Cnrip1 – CB1 cannabinoid receptor-interacting protein 1, Mus musculus [Q5M8N0]

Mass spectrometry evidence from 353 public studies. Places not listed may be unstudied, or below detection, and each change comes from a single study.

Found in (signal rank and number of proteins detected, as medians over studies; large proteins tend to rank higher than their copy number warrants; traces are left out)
- tendon: rank 130 of 2300 (1 study)
- hippocampal neurons: rank 390 of 7300 (2 studies, 200 to 580)
- frontal cortex: rank 390 of 4200 (3 studies, 240 to 1800)
- primary neurons: rank 430 of 5000 (2 studies, 350 to 500)
- corpus callosum: rank 460 of 5100 (2 studies, 270 to 650)
- hippocampus: rank 410 of 4100 (47 studies, middle half 300 to 590)
- left ventricle: rank 480 of 5100 (2 studies, 420 to 530)
- medial prefrontal cortex: rank 360 of 2400 (1 study)
- midbrain: rank 560 of 5100 (1 study)
- neural retina: rank 620 of 6200 (2 studies, 470 to 770)
- cerebral cortex: rank 550 of 4800 (14 studies, middle half 350 to 980)
- nucleus accumbens: rank 360 of 1700 (4 studies, 280 to 520)
- dentate gyrus granule cell layer: rank 540 of 3700 (1 study)
- striatum: rank 610 of 4700 (11 studies, middle half 480 to 1100)
- peripheral nerve: rank 500 of 2900 (1 study)
- cultured hippocampal neurons: rank 610 of 4400 (1 study)
- cortex: rank 540 of 3400 (4 studies, 190 to 1000)
- hippocampal CA pyramidal cell layer: rank 580 of 3800 (1 study)
- hypothalamus: rank 590 of 3900 (9 studies, middle half 490 to 1100)
- mixed forebrain culture: rank 540 of 3300 (1 study)
- brainstem: rank 670 of 5000 (2 studies, 590 to 760)
- forebrain excitatory neurons: rank 720 of 4700 (1 study)
- prefrontal cortex: rank 800 of 5600 (4 studies, 510 to 850)
- brain: rank 720 of 4400 (45 studies, middle half 410 to 990)
- cortical neurons: rank 760 of 4900 (9 studies, middle half 500 to 1400)
- kidney glomerulus: rank 1000 of 8800 (1 study)
- dentate gyrus: rank 710 of 3800 (2 studies, 570 to 840)
- cerebellum: rank 720 of 3500 (12 studies, middle half 630 to 920)
- ventral tegmental area: rank 750 of 3200 (1 study)
- cardiomyocytes: rank 990 of 5500 (1 study)
- brain interstitial fluid: rank 300 of 510 (1 study)
- forebrain: rank 920 of 4700 (2 studies, 300 to 1500)
- retina: rank 750 of 3100 (15 studies, middle half 630 to 940)
- caudate putamen: rank 520 of 1500 (1 study)
- motor cortex: rank 620 of 2100 (1 study)
- medial forebrain bundle: rank 540 of 1500 (1 study)
- hippocampal slice culture: rank 590 of 1800 (1 study)
- thalamus: rank 1000 of 5200 (2 studies, 510 to 1500)
- calvaria: rank 960 of 4600 (1 study)
- inhibitory forebrain neurons: rank 910 of 3800 (1 study)
- spinal cord: rank 870 of 3300 (5 studies, 620 to 1400)
- circle of Willis: rank 990 of 4000 (1 study)
- cone photoreceptors: rank 540 of 1100 (1 study)
- lens fiber cells: rank 790 of 2300 (1 study)
- sciatic nerve: rank 1300 of 6400 (5 studies, 800 to 1700)
- Purkinje cells: rank 900 of 2600 (1 study)
- gastrocnemius muscle: rank 1100 of 3400 (2 studies, 650 to 1500)
- cortico-hippocampal neurons: rank 1100 of 3800 (1 study)
- microglia: rank 1500 of 6000 (9 studies, middle half 1500 to 1600)
- heart: rank 1400 of 4900 (12 studies, middle half 770 to 2300)
- rod photoreceptors: rank 650 of 1100 (1 study)
- liver sinusoidal endothelial cells: rank 1800 of 6500 (1 study)
- marginal zone B cells: rank 1600 of 4900 (1 study)
- splenic marginal zone B cells: rank 1600 of 4900 (1 study)
- astrocytes: rank 1900 of 6800 (2 studies, 1300 to 2400)
- neuroblastoma tumor: rank 2100 of 8200 (2 studies, 1300 to 2900)
- cortical neurons (Mus musculus with West Nile virus): rank 1600 of 4800 (1 study)
- olfactory bulb: rank 1400 of 3600 (3 studies, 580 to 1900)
- liver endothelial cells: rank 1500 of 4100 (1 study)
- tibialis anterior muscle: rank 1300 of 3000 (1 study)
- subcutaneous adipose tissue: rank 2400 of 8700 (1 study)
- epididymal white adipose tissue: rank 2000 of 6200 (3 studies, 1700 to 3400)
- dorsal root ganglion: rank 2300 of 7900 (3 studies, 1600 to 2900)
- hippocampal graft (Homo sapiens with Mus musculus): rank 2300 of 7600 (1 study)
- embryonic cerebral cortex: rank 2100 of 6200 (2 studies, 1700 to 2500)
- cortical cultures: rank 1900 of 4200 (1 study)
- NSC-34 cells: rank 2300 of 6300 (1 study)
- lens: rank 1600 of 3100 (2 studies, 1300 to 2000)
- calvarial osteoblasts: rank 2000 of 4800 (1 study)
- cortical cultures (Mus musculus with Human alphaherpesvirus 1): rank 1900 of 4100 (1 study)
- visceral adipose tissue: rank 2400 of 6400 (2 studies, 2300 to 2500)
- aorta: rank 2200 of 4800 (1 study)
- ovary: rank 2700 of 6900 (2 studies)
- cerebrospinal fluid: rank 1700 of 2800 (1 study)
- thoracic aorta: rank 2900 of 7900 (1 study)
- cortical astrocytes: rank 2700 of 6500 (1 study)
- liver: rank 2600 of 6300 (22 studies, middle half 1300 to 3600)
- spinal cord stem cell cultures: rank 2400 of 4900 (1 study)
- colon: rank 3200 of 8800 (3 studies, 2800 to 4000)
- cultured microglia: rank 2900 of 7000 (1 study)
- Neuro-2a cells: rank 3000 of 7200 (2 studies, 2900 to 3000)
- kidney: rank 2900 of 6800 (7 studies, 1500 to 4300)
- skin fibroblasts: rank 2600 of 5400 (1 study)
- spleen: rank 3100 of 7800 (8 studies, middle half 2800 to 3900)
- thymus: rank 3200 of 7900 (2 studies, 2100 to 4300)
- adipose tissue: rank 2900 of 6500 (1 study)
- lung: rank 3100 of 6600 (9 studies, middle half 2700 to 3200)
- pancreatic islets: rank 3200 of 7200 (4 studies, 2900 to 3800)
- lung fibroblasts: rank 3300 of 7100 (1 study)
- bone marrow-derived macrophages: rank 3100 of 6200 (7 studies, 1000 to 4000)
- testis: rank 3800 of 8900 (2 studies, 3400 to 4200)
- back skin: rank 2400 of 3600 (1 study)
- brown adipose tissue: rank 3200 of 6000 (5 studies, 200 to 3600)
- pericytes: rank 2900 of 5000 (1 study)
- cortical GFP-negative cells: rank 2800 of 4700 (1 study)
- bEnd.3 cells: rank 3100 of 5600 (1 study)
- subcutaneous white adipose tissue: rank 3300 of 6100 (3 studies, 1500 to 3800)
- glomerular endothelial cells: rank 2700 of 4000 (1 study)
- pancreas: rank 3800 of 7400 (2 studies, 2500 to 5000)
- glomeruli: rank 4300 of 9700 (1 study)
- paw skin: rank 3700 of 6900 (2 studies, 3500 to 4000)
- diaphragm: rank 3500 of 6100 (1 study)
- femur: rank 3600 of 6200 (1 study)
- spinal cord neural stem cells: rank 3400 of 5400 (1 study)
- embryo head: rank 4000 of 7400 (1 study)
- pelvis: rank 3700 of 6100 (1 study)
- jejunum: rank 4100 of 7600 (2 studies, 2500 to 5800)
- N9 microglia: rank 3800 of 6300 (1 study)
- immortalized macrophages: rank 3400 of 4900 (1 study)
- heart left ventricle: rank 3500 of 5000 (1 study)
- BV-2 cells: rank 4200 of 7100 (2 studies, 3100 to 5200)
- forearm bone: rank 4000 of 6400 (1 study)
- brain endothelial cells: rank 4200 of 7200 (1 study)
- bone marrow: rank 4400 of 7600 (2 studies, 3800 to 4900)
- gonadal white adipocytes: rank 4400 of 7600 (1 study)
- B cells: rank 4200 of 6800 (2 studies, 4100 to 4300)
- ML-1 cells: rank 4300 of 7000 (1 study)
- glomerulus: rank 4100 of 6300 (3 studies, 1100 to 5200)
- stomach: rank 4800 of 8000 (2 studies, 4300 to 5200)
- cardiac outflow tract: rank 4300 of 6200 (1 study)
- gonadal adipose tissue: rank 4400 of 6400 (1 study)
- fibroblasts: rank 5300 of 7900 (1 study)
- IMG microglial cells: rank 5500 of 8100 (1 study)
- intestine: rank 5500 of 8000 (1 study)

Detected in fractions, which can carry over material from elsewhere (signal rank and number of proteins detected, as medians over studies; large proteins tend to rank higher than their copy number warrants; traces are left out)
- cortical neuron neurites, neurites: rank 65 of 4500 (1 study)
- cortical neuron soma, soma: rank 100 of 5800 (1 study)
- hippocampus, cytosol: rank 200 of 7800 (1 study)
- cerebral cortex, cytosol: rank 240 of 8200 (1 study)
- hippocampus, soluble fraction: rank 160 of 1500 (1 study)
- brain, myelin: rank 170 of 1000 (3 studies, 36 to 310)
- brain and spinal cord, myelin: rank 360 of 4400 (1 study)
- hippocampus, P2 membrane fraction: rank 420 of 2900 (1 study)
- brain, extracellular vesicles: rank 400 of 2400 (2 studies, 250 to 550)
- hippocampus, synaptosomes: rank 590 of 4800 (5 studies, 340 to 930)
- cerebral cortex, synaptosomes: rank 690 of 6400 (2 studies, 370 to 1000)
- synaptosomes: rank 450 of 2300 (2 studies, 330 to 580)
- inferior colliculus, synaptosome-enriched P2 fraction: rank 660 of 4700 (1 study)
- cerebellar neurons, axons: rank 320 of 1100 (1 study)
- cortical neurons, axons: rank 330 of 1100 (1 study)
- striatum, synaptic membranes: rank 500 of 2400 (1 study)
- brain, mitochondria: rank 520 of 2400 (3 studies, 340 to 630)
- striatum synaptosomes, synaptosomes: rank 550 of 2500 (1 study)
- cortical neurons, membranes: rank 520 of 2100 (1 study)
- brain, membranes: rank 540 of 2300 (2 studies, 210 to 870)
- brain microvessels, microvascular fragments: rank 1100 of 9100 (1 study)
- brain, synaptic vesicles: rank 790 of 3100 (1 study)
- cerebral cortex, synaptoneurosomes: rank 1100 of 5500 (2 studies, 640 to 1600)
- frontal cortex, synaptosomes: rank 910 of 3100 (1 study)
- brain, synaptoneurosomes: rank 1100 of 4300 (1 study)
- striatum, synaptosomes: rank 1500 of 7800 (1 study)
- brown adipose tissue, mitochondria: rank 1200 of 4300 (1 study)
- mesothelial cells, cytosol: rank 1200 of 4200 (1 study)
- MH-S cells, extracellular vesicles: rank 1200 of 4300 (1 study)

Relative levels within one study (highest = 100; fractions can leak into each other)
- brain 100, kidney 12, liver 9
- microglia 100, cultured microglia 31, BV-2 cells 8
- brain 100, liver 10, kidney 8
- brain 100, spleen 10, subcutaneous white adipose tissue 8, gonadal adipose tissue 7, down to bone marrow 7
- dorsal spinal cord 100, sciatic nerve 63, dorsal root ganglion 33, paw skin 10
- hippocampus 100, frontal cortex 99, septum 96, olfactory bulb 79, down to cerebellum 45

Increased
- splenic follicular B cells from mice, sorted and activated in culture with anti-IgM and IL-4 for 24 h | Myc knockout vs control | 1.6-fold (n=3)
- primary B cells from mouse lymph nodes | activated vs naive | 3.1-fold (n=3)
- mouse CD8 T cells activated and expanded in culture for 8 days | SGC-0946 vs DMSO | 1.7-fold (n=4)
- cerebellum of adult mice | insulin glargine vs vehicle, in Atm knockout | 1.9-fold (n=3)
- distal colon of mice | treated vs untreated | 2.8-fold (n=8)
- gastrocnemius muscle of adult male mice | COX10 knockout vs wild type | 1.8-fold (n=3)
- immortalized adult-derived mouse microglial (IMG) cells | Kdm5b knockout pool vs wild type | 1.9-fold (n=3)
- whole lenses of postnatal day 1 C57BL/6J mice vs whole lenses of embryonic day 15.5 C57BL/6J mice | postnatal day 1 vs embryonic day 15.5, wild type | 1.5-fold (n=3)
- whole lenses of postnatal day 30 C57BL/6J mice vs whole lenses of postnatal day 1 C57BL/6J mice | postnatal day 30 vs postnatal day 1, wild type | 1.8-fold (n=3)
- liver of male C57BL/6 mice | NPLC0393 vs no NPLC0393, both with CCl4 | 1.6-fold (n=3)
- liver of mice | advanced NASH (fibrotic) vs normal | 2-fold (n=8)
- neocortex lysate of CD-1 mice | E15.5 vs E14 | 3.8-fold (n=3)
- neocortex lysate of CD-1 mice | P0 vs E17 | 3.4-fold (n=3)
- proximal colon of mice | treated vs untreated | 1.6-fold (n=8)

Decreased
- CD19+ B cells sorted from lymph nodes of adult C57BL/6 mice | LPS and IL-4 (24 h) vs naive | 1.7-fold (n=3)
- B cells purified from lymph nodes of adult C57BL/6 mice | anti-CD40 (40 h) vs naive | 1.7-fold (n=3)
- B cells purified from lymph nodes of adult C57BL/6 mice | anti-CD40 + IL-4 (40 h) vs naive | 2.5-fold (n=3)
- B cells purified from lymph nodes of adult C57BL/6 mice | anti-IgM (40 h) vs naive | 3.9-fold (n=3)
- B cells purified from lymph nodes of adult C57BL/6 mice | anti-IgM + anti-CD40 (40 h) vs naive | 4.7-fold (n=3); this study has 2 more such comparisons
- crude synaptic vesicle fraction from brains of mice | 3 months vs 1 month old, wild type | 1.7-fold (n=3)
- primary CD4+ T cells from mice transduced with a Foxk1 vector vs primary CD4+ T cells from mice transduced with an empty vector | FOXK1 overexpression vs empty vector, both activated with CD3/CD28 for 24 h | 1.8-fold (n=4)
- primary CD4+ T cells from mice transduced with a Foxk1 vector vs primary CD4+ T cells from mice transduced with an empty vector | FOXK1 overexpression vs empty vector, both activated with CD3/CD28 for 48 h | 1.8-fold (n=4)
- heart tissue of mice | heterozygous Chchd10 mutant knock-in vs wild type | 1.6-fold (n=4)
- liver of adult male mice | fast food-mimicking diet vs low-fat diet, both at 22 °C for 16 weeks | 3.6-fold (n=6)
- cultured primary mouse mast cells | IL-4 vs untreated | 1.5-fold (n=4)
- YFP-high sorted Purkinje neurons of mice | Mfn2 knockout vs control, at 8 weeks | 1.9-fold (n=3)
- synaptic membrane fraction from striatum of mice | glutamatergic neuron-specific Fbxo7 knockout vs wild type | 1.6-fold (n=3)
- murine T cells | hypoxia vs normoxia, wild type | 3.2-fold (n=4)

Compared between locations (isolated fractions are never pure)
- Mus musculus | brain capillary fraction vs whole brain lysate | 11-fold lower (n=4)
- Mus musculus | isolated brain endothelial cells vs full brain tissue | 58-fold lower (n=4)
- Mus musculus | cerebellum vs frontal cortex | 2-fold lower (n=8)
- Mus musculus | GFP-positive interneurons vs GFP-negative cells, both sham | 2.1-fold higher (n=6)
- Mus musculus | dorsal spinal cord vs dorsal root ganglia | 3-fold higher (n=6)
- Mus musculus | kidney vs brain | 8.6-fold lower (n=2)
- Mus musculus | kidney vs brain | 13-fold lower (n=2)
- Mus musculus | liver vs brain | 11-fold lower (n=2)
- Mus musculus | liver vs brain | 9.6-fold lower (n=2)